**TurboID proximity labeling of NUDT5 in human HEK293 Flp-In cells**

NUDT5 is a Nudix hydrolase that cleaves ADP-sugars such as ADP-ribose; the study finds that it represses de novo purine synthesis through a scaffolding interaction with PPAT rather than through its enzymatic activity. Here it was fused to the biotin ligase TurboID and induced with doxycycline in HEK293 Flp-In cells grown with adenosine. Proteins near the fusion were biotinylated, captured on streptavidin beads and compared with captures from cells expressing TurboID fused to GFP. PPAT is the rate-limiting enzyme of de novo purine synthesis.

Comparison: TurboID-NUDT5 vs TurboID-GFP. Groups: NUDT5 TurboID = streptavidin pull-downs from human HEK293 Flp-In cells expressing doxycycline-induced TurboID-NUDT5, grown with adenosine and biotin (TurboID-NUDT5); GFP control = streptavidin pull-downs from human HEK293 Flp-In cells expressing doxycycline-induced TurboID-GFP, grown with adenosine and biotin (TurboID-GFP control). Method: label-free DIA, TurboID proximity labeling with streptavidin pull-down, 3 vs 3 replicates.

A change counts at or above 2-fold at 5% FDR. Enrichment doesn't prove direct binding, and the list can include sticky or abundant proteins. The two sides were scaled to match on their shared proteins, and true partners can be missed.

Of 5136 proteins compared, 56 were enriched.

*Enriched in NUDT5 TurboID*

| symbol | protein | factor |
| --- | --- | --- |
| PPAT | Amidophosphoribosyltransferase | 50× |
| NUDT5 | ADP-sugar pyrophosphatase | 43× |
| ANP32B | Acidic leucine-rich nuclear phosphoprotein 32 family member B | 14× |
| PYCR1 | Pyrroline-5-carboxylate reductase 1, mitochondrial | 9.9× |
| PYCR2 | Pyrroline-5-carboxylate reductase 2 | 6.6× |
| RBM47 | RNA-binding protein 47 | 3.7× |
| NOL11 | Nucleolar protein 11 | 3.6× |
| MED26 | Mediator of RNA polymerase II transcription subunit 26 | 3.5× |
| DOLPP1 | Dolichyldiphosphatase 1 | 3.1× |
| ABCA3 | Phospholipid-transporting ATPase ABCA3 | 3× |
| AGPAT4 | 1-acyl-sn-glycerol-3-phosphate acyltransferase delta | 2.8× |
| COX15 | Heme A synthase COX15 | 2.7× |
| TMEM97 | Sigma intracellular receptor 2 | 2.7× |
| STBD1 | Starch-binding domain-containing protein 1 | 2.7× |
| SIGMAR1 | Sigma non-opioid intracellular receptor 1 | 2.6× |
| RAB3GAP2 | Rab3 GTPase-activating protein non-catalytic subunit | 2.6× |
| HM13 | Signal peptide peptidase | 2.5× |
| ITPR1 | Inositol 1,4,5-trisphosphate-gated calcium channel ITPR1 | 2.4× |
| HSD17B11 | Estradiol 17-beta-dehydrogenase 11 | 2.4× |
| SSR1 | Translocon-associated protein subunit alpha | 2.4× |
| CERS4 | Ceramide synthase 4 | 2.4× |
| SLC30A7 | Zinc transporter 7 | 2.4× |
| RAB3GAP1 | Rab3 GTPase-activating protein catalytic subunit | 2.4× |
| SEL1L | Protein sel-1 homolog 1 | 2.4× |
| RB1CC1 | RB1-inducible coiled-coil protein 1 | 2.3× |
| CTSB | Cathepsin B | 2.3× |
| DGKE | Diacylglycerol kinase epsilon | 2.3× |
| MT-CO2 | Cytochrome c oxidase subunit 2 | 2.3× |
| YKT6 | Synaptobrevin homolog YKT6 | 2.3× |
| ALG6 | Dolichyl pyrophosphate Man9GlcNAc2 alpha-1,3-glucosyltransferase | 2.3× |
| RTN4 | Reticulon-4 | 2.3× |
| NUP58 | Nucleoporin p58/p45 | 2.2× |
| ITGA4 | Integrin alpha-4 | 2.2× |
| SAAL1 | Protein SAAL1 | 2.2× |
| MOB1B/MOB1A | MOB kinase activator 1B | 2.2× |
| KCT2 | Keratinocyte-associated transmembrane protein 2 | 2.2× |
| MSN | Moesin | 2.2× |
| MAD2L1 | Mitotic spindle assembly checkpoint protein MAD2A | 2.1× |
| OS9 | Protein OS-9 | 2.1× |
| ARL1 | ADP-ribosylation factor-like protein 1 | 2.1× |
| WDR41 | WD repeat-containing protein 41 | 2.1× |
| TMEM38B | Trimeric intracellular cation channel type B | 2.1× |
| ELOVL4 | Very long chain fatty acid elongase 4 | 2.1× |
| SLC33A1 | Acetyl-coenzyme A transporter 1 | 2.1× |
| MT-ATP6 | ATP synthase F(0) complex subunit a | 2.1× |
| TOR3A | Torsin-3A | 2.1× |
| ARF4 | ADP-ribosylation factor 4 | 2.1× |
| DDOST | Dolichyl-diphosphooligosaccharide--protein glycosyltransferase 48 kDa subunit | 2.1× |
| MOB3A | MOB kinase activator 3A | 2.1× |
| CDS1 | Phosphatidate cytidylyltransferase 1 | 2.1× |
| SCD | Stearoyl-CoA desaturase | 2× |
| ANO6 | Anoctamin-6 | 2× |
| SF3B3 | Splicing factor 3B subunit 3 | 2× |
| VMA21 | Vacuolar ATPase assembly integral membrane protein VMA21 | 2× |
| STIM2 | Stromal interaction molecule 2 | 2× |
| FITM2 | Acyl-coenzyme A diphosphatase FITM2 | 2× |

PPAT is the most strongly enriched protein, ahead of the NUDT5 bait itself, which fits a close NUDT5–PPAT association. The two proline-synthesis enzymes PYCR1 and PYCR2 and the nuclear chaperone ANP32B follow. The many modestly enriched ER and membrane proteins are typical of proximity labeling and may reflect where the fusion protein is located rather than specific partners.